Cfap300 – Cilia- and flagella-associated protein 300, Mus musculus

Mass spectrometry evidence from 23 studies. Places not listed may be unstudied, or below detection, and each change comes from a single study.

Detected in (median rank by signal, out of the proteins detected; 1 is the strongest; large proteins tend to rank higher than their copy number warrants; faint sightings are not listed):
round spermatids; no. 1100 of 6100 (2 studies, 820 to 1400)
testis; no. 1700 of 6600 (6 studies, 1500 to 4900)
forebrain; no. 2800 of 7600 (1 study)
cortical cultures; no. 2600 of 4200 (1 study)
spermatogonia; no. 3600 of 7300 (1 study)
mini-oocytes; no. 3300 of 6000 (1 study)
spermatocytes; no. 3500 of 7000 (1 study)
cortical cultures (Mus musculus with Human alphaherpesvirus 1); no. 2700 of 4100 (1 study)
hippocampus; no. 3600 of 7000 (2 studies, 3200 to 4000)
cortical neurons; no. 4200 of 6900 (1 study)
brain endothelial cells; no. 4400 of 7200 (1 study)
astrocytes; no. 4400 of 6800 (2 studies, 3800 to 5100)
brain; no. 5300 of 9400 (1 study)
lung; no. 4900 of 7400 (2 studies, 3400 to 6500)

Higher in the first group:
hippocampus of 10-week-old male mice; CMTR1 conditional knockout (Emx1-Cre) vs wild type: 1.5× (n=4)
sorted male germ cells from mouse testis; zygotene vs leptotene spermatocytes: 1.6× (n=3)
sorted male germ cells from mouse testis; early pachytene vs zygotene spermatocytes: 1.6× (n=3)

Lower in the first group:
oocytes isolated from mouse ovaries; postnatal day 5 vs day 2: 7.7× (n=6)
testis of six-week-old male C57 mice; NHWD870 (4 mg/kg, 3 weeks) vs untreated: 1.3× (n=3)